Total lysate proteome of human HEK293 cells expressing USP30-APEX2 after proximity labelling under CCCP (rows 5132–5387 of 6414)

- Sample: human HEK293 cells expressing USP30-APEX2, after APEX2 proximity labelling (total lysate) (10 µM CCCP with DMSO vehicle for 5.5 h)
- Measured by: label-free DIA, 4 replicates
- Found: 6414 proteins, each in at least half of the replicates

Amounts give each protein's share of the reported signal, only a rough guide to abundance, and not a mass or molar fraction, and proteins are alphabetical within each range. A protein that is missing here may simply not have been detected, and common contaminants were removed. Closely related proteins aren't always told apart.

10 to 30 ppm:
ABHD16A (Phosphatidylserine lipase ABHD16A); ACAD10 (Acyl-CoA dehydrogenase family member 10); ACSS1 (Acetyl-coenzyme A synthetase 2-like, mitochondrial); ADGRE5 (Adhesion G protein-coupled receptor E5); AKAP10 (A-kinase anchor protein 10, mitochondrial); ALDH1L2 (Mitochondrial 10-formyltetrahydrofolate dehydrogenase); ALG11 (GDP-Man:Man(3)GlcNAc(2)-PP-Dol alpha-1,2-mannosyltransferase); ARFGEF1 (Brefeldin A-inhibited guanine nucleotide-exchange protein 1); ARL14EP (ARL14 effector protein); ARMH3 (Armadillo-like helical domain-containing protein 3); ARSB (Arylsulfatase B); ATAD5 (ATPase family AAA domain-containing protein 5); ATF3 (Cyclic AMP-dependent transcription factor ATF-3); AVL9 (Late secretory pathway protein AVL9 homolog); BCL2L2 (Bcl-2-like protein 2); BEND3 (BEN domain-containing protein 3); BIRC2 (Baculoviral IAP repeat-containing protein 2); BRSK2 (Serine/threonine-protein kinase BRSK2); C3orf38 (Uncharacterized protein C3orf38); CEBPB (CCAAT/enhancer-binding protein beta); CHDH (Choline dehydrogenase, mitochondrial); CLK2 (Dual specificity protein kinase CLK2); COA1 (Cytochrome c oxidase assembly factor 1 homolog); COL1A1 (Collagen alpha-1(I) chain).
CTCF (Transcriptional repressor CTCF); CYBC1 (Cytochrome b-245 chaperone 1); D2HGDH (D-2-hydroxyglutarate dehydrogenase, mitochondrial); DENND4A (C-myc promoter-binding protein); DENND5B (DENN domain-containing protein 5B); DNMBP (Dynamin-binding protein); DPH6 (Diphthine--ammonia ligase); DTL (Denticleless protein homolog); DUSP9 (Dual specificity protein phosphatase 9); EIF2AK1 (Eukaryotic translation initiation factor 2-alpha kinase 1); ELL (RNA polymerase II elongation factor ELL); ELOVL7 (Very long chain fatty acid elongase 7); ENPP4 (Bis(5'-adenosyl)-triphosphatase ENPP4); EPB41L5 (Band 4.1-like protein 5); EPHX2 (Bifunctional epoxide hydrolase 2); FAM120B (Constitutive coactivator of peroxisome proliferator-activated receptor gamma); FAM204A (Protein FAM204A); FAM83D (Protein FAM83D); FANCA (Fanconi anemia group A protein); FAS (Tumor necrosis factor receptor superfamily member 6); FBXO28 (F-box only protein 28); FBXO3 (F-box only protein 3); GFER (FAD-linked sulfhydryl oxidase ALR); GGT7 (Glutathione hydrolase 7).
IFT140 (Intraflagellar transport protein 140 homolog); INPP1 (Inositol polyphosphate 1-phosphatase); INPP4A (Inositol polyphosphate-4-phosphatase type I A); INSR (Insulin receptor); ISCA1 (Iron-sulfur cluster assembly 1 homolog, mitochondrial); ITPRID2 (Protein ITPRID2); KLHL22 (Kelch-like protein 22); KXD1 (KxDL motif-containing protein 1); L1RE1 (LINE-1 retrotransposable element ORF1 protein); LLGL2 (LLGL scribble cell polarity complex component 2); LONP2 (Lon protease homolog 2, peroxisomal); MCCC1 (Methylcrotonoyl-CoA carboxylase subunit alpha, mitochondrial); MCRIP2 (MAPK regulated corepressor interacting protein 2); MED27 (Mediator of RNA polymerase II transcription subunit 27); MED8 (Mediator of RNA polymerase II transcription subunit 8); MIS18A (Protein Mis18-alpha); MMP3 (Stromelysin-1); MRTFA (Myocardin-related transcription factor A); MSRA (Mitochondrial peptide methionine sulfoxide reductase); MTM1 (Myotubularin); MTMR14 (Phosphatidylinositol-3,5-bisphosphate 3-phosphatase MTMR14); MTRR (Methionine synthase reductase); MUL1 (Mitochondrial ubiquitin ligase activator of NFKB 1); N4BP1 (NEDD4-binding protein 1).
NFRKB (Nuclear factor related to kappa-B-binding protein); NLRX1 (NLR family member X1); NOTCH2 (Neurogenic locus notch homolog protein 2); NSD3 (Histone-lysine N-methyltransferase NSD3); NTAQ1 (Protein N-terminal glutamine amidohydrolase); NUMB (Protein numb homolog); OS9 (Protein OS-9); PALM2AKAP2 (PALM2-AKAP2 fusion protein); PASK (PAS domain-containing serine/threonine-protein kinase); POLG (DNA polymerase subunit gamma-1); PRKD3 (Serine/threonine-protein kinase D3); PRPF18 (Pre-mRNA-splicing factor 18); PSMG4 (Proteasome assembly chaperone 4); PTS (6-pyruvoyl tetrahydrobiopterin synthase); RAB11FIP5 (Rab11 family-interacting protein 5); RAI1 (Retinoic acid-induced protein 1); RARS2 (Probable arginine--tRNA ligase, mitochondrial); RASAL2 (Ras GTPase-activating protein nGAP); RBM19 (Probable RNA-binding protein 19); RBMS2 (RNA-binding motif, single-stranded-interacting protein 2); REL (Proto-oncogene c-Rel); RNPC3 (RNA-binding region-containing protein 3); RP9 (Retinitis pigmentosa 9 protein); SATB2 (DNA-binding protein SATB2).
SHCBP1 (SHC SH2 domain-binding protein 1); SHROOM2 (Protein Shroom2); SLAIN1 (SLAIN motif-containing protein 1); SLC26A6 (Solute carrier family 26 member 6); SLC44A1 (Choline transporter-like protein 1); SLC7A6OS (Probable RNA polymerase II nuclear localization protein SLC7A6OS); SMYD3 (Histone-lysine N-methyltransferase SMYD3); SPTBN2 (Spectrin beta chain, non-erythrocytic 2); SVIL (Supervillin); TADA3 (Transcriptional adapter 3); TAF6 (Transcription initiation factor TFIID subunit 6); TAOK3 (Serine/threonine-protein kinase TAO3); TBC1D17 (TBC1 domain family member 17); THEM4 (Acyl-coenzyme A thioesterase THEM4); TMEM106B (Transmembrane protein 106B); TMEM184C (Transmembrane protein 184C); TOM1L2 (TOM1-like protein 2); TOPBP1 (DNA topoisomerase 2-binding protein 1); TP53I11 (Tumor protein p53-inducible protein 11); TPK1 (Thiamine pyrophosphokinase 1); TPRG1L (Tumor protein p63-regulated gene 1-like protein); TRIP11 (Thyroid receptor-interacting protein 11); TRIT1 (tRNA dimethylallyltransferase); UBR2 (E3 ubiquitin-protein ligase UBR2).
UPRT (Uracil phosphoribosyltransferase homolog); USP25 (Ubiquitin carboxyl-terminal hydrolase 25); USP42 (Ubiquitin carboxyl-terminal hydrolase 42); USP46 (Ubiquitin carboxyl-terminal hydrolase 46); VPS39 (Vam6/Vps39-like protein); WWP2 (NEDD4-like E3 ubiquitin-protein ligase WWP2); ZC3H7A (Zinc finger CCCH domain-containing protein 7A); ZFYVE27 (Protrudin); ZFYVE9 (Zinc finger FYVE domain-containing protein 9); ZNF451 (E3 SUMO-protein ligase ZNF451); ZNF516 (Zinc finger protein 516); ZNF787 (Zinc finger protein 787).

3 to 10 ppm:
ACAD8 (Isobutyryl-CoA dehydrogenase, mitochondrial); ACTR5 (Actin-related protein 5); ACYP2 (Acylphosphatase-2); AGPAT5 (1-acyl-sn-glycerol-3-phosphate acyltransferase epsilon); AP4E1 (AP-4 complex subunit epsilon-1); ARHGAP18 (Rho GTPase-activating protein 18); ARHGEF10 (Rho guanine nucleotide exchange factor 10); ARL5B (ADP-ribosylation factor-like protein 5B); ASDURF (ASNSD1 upstream open reading frame protein); ATRIP (ATR-interacting protein); BECN1 (Beclin-1); CAMK1D (Calcium/calmodulin-dependent protein kinase type 1D); CAMSAP2 (Calmodulin-regulated spectrin-associated protein 2); CARMIL1 (F-actin-uncapping protein LRRC16A); CASC3 (Protein CASC3); CCDC127 (Coiled-coil domain-containing protein 127); CCDC8 (Coiled-coil domain-containing protein 8); CCDC97 (Coiled-coil domain-containing protein 97); CD58 (Lymphocyte function-associated antigen 3); CD81 (CD81 antigen); CHKA (Choline kinase alpha); CNRIP1 (CB1 cannabinoid receptor-interacting protein 1); CPNE2 (Copine-2); DGCR8 (Microprocessor complex subunit DGCR8); DIPK2A (Divergent protein kinase domain 2A).
DIS3L (DIS3-like exonuclease 1); DNAAF2 (Protein kintoun); DNMT3B (DNA (cytosine-5)-methyltransferase 3B); DYNC2LI1 (Cytoplasmic dynein 2 light intermediate chain 1); EEF2K (Eukaryotic elongation factor 2 kinase); ENOSF1 (Mitochondrial enolase superfamily member 1); EPN2 (Epsin-2); ESRRA (Steroid hormone receptor ERR1); FBXO17 (F-box only protein 17); FNBP1L (Formin-binding protein 1-like); FOXP1 (Forkhead box protein P1); FYN (Tyrosine-protein kinase Fyn); GDAP1 (Ganglioside-induced differentiation-associated protein 1); GGA3 (ADP-ribosylation factor-binding protein GGA3); GTF2H3 (General transcription factor IIH subunit 3); HECTD4 (Probable E3 ubiquitin-protein ligase HECTD4); HIRA (Protein HIRA); IFNGR1 (Interferon gamma receptor 1); IFRD1 (Interferon-related developmental regulator 1); IFT122 (Intraflagellar transport protein 122 homolog); INPP5K (Inositol polyphosphate 5-phosphatase K); INTS12 (Integrator complex subunit 12); ITGA1 (Integrin alpha-1); ITSN2 (Intersectin-2); JADE3 (Protein Jade-3).
KDM3A (Lysine-specific demethylase 3A); KIF1B (Kinesin-like protein KIF1B); L3MBTL3 (Lethal(3)malignant brain tumor-like protein 3); LIPT2 (Octanoyl-[acyl-carrier-protein]:protein N-octanoyltransferase LIPT2, mitochondrial); LZTS2 (Leucine zipper putative tumor suppressor 2); MANBA (Beta-mannosidase); MAP3K4 (Mitogen-activated protein kinase kinase kinase 4); MBOAT2 (Membrane-bound glycerophospholipid O-acyltransferase 2); MCUB (Calcium uniporter regulatory subunit MCUb, mitochondrial); MICU2 (Calcium uptake protein 2, mitochondrial); MITD1 (MIT domain-containing protein 1); MKLN1 (Muskelin); MRPS18C (Small ribosomal subunit protein bS18m); MSL3 (MSL complex subunit 3); MSMO1 (Methylsterol monooxygenase 1); MTMR7 (Phosphatidylinositol-3-phosphate phosphatase MTMR7); NADK (NAD kinase); NCEH1 (Neutral cholesterol ester hydrolase 1); NCOR2 (Nuclear receptor corepressor 2); NEFL (Neurofilament light polypeptide); NFKB1 (Nuclear factor NF-kappa-B p105 subunit); NGLY1 (Peptide-N(4)-(N-acetyl-beta-glucosaminyl)asparagine amidase); NKTR (NK-tumor recognition protein); NOMO3/NOMO2 (BOS complex subunit NOMO3); NR2F1 (COUP transcription factor 1).
NYAP1 (Neuronal tyrosine-phosphorylated phosphoinositide-3-kinase adapter 1); OFD1 (Centriole and centriolar satellite protein OFD1); OSTM1 (Osteopetrosis-associated transmembrane protein 1); PAAT (ATPase PAAT); PDSS1 (All trans-polyprenyl-diphosphate synthase PDSS1); PGK2 (Phosphoglycerate kinase 2); PLA2G4A (Cytosolic phospholipase A2); PNPLA2 (Patatin-like phospholipase domain-containing protein 2); PSMC3IP (Homologous-pairing protein 2 homolog); RAB3A (Ras-related protein Rab-3A); RABL2A/RABL2B (Rab-like protein 2A); RALB (Ras-related protein Ral-B); RANBP10 (Ran-binding protein 10); RANGRF (Ran guanine nucleotide release factor); RAVER2 (Ribonucleoprotein PTB-binding 2); RFX5 (DNA-binding protein RFX5); RPAP2 (Putative RNA polymerase II subunit B1 CTD phosphatase RPAP2); SELENOK (Selenoprotein K); SH3KBP1 (SH3 domain-containing kinase-binding protein 1); SLC25A51 (Mitochondrial nicotinamide adenine dinucleotide transporter SLC25A51); SLC9A7 (Sodium/hydrogen exchanger 7); SMG6 (Telomerase-binding protein EST1A); SMUG1 (Single-strand selective monofunctional uracil DNA glycosylase); SV2A (Synaptic vesicle glycoprotein 2A); TADA2B (Transcriptional adapter 2-beta).
TBC1D10A (TBC1 domain family member 10A); TDRD7 (Tudor domain-containing protein 7); TGS1 (Trimethylguanosine synthase); THAP12 (52 kDa repressor of the inhibitor of the protein kinase); TOP3A (DNA topoisomerase 3-alpha); TPPP (Tubulin polymerization-promoting protein); TRAPPC12 (Trafficking protein particle complex subunit 12); TRPS1 (Zinc finger transcription factor Trps1); TSEN2 (tRNA-splicing endonuclease subunit Sen2); TTL (Tubulin--tyrosine ligase); UGT8 (2-hydroxyacylsphingosine 1-beta-galactosyltransferase); UNC93B1 (Protein unc-93 homolog B1); USP34 (Ubiquitin carboxyl-terminal hydrolase 34); VRK2 (Serine/threonine-protein kinase VRK2); WDR81 (WD repeat-containing protein 81); WRAP53 (Telomerase Cajal body protein 1); XYLB (Xylulose kinase); ZBED1 (E3 SUMO-protein ligase ZBED1); ZDHHC20 (Palmitoyltransferase ZDHHC20); ZDHHC5 (Palmitoyltransferase ZDHHC5); ZHX3 (Zinc fingers and homeoboxes protein 3); ZNF280C (Zinc finger protein 280C); ZNF767P (Protein ZNF767); ZYG11B (Protein zyg-11 homolog B).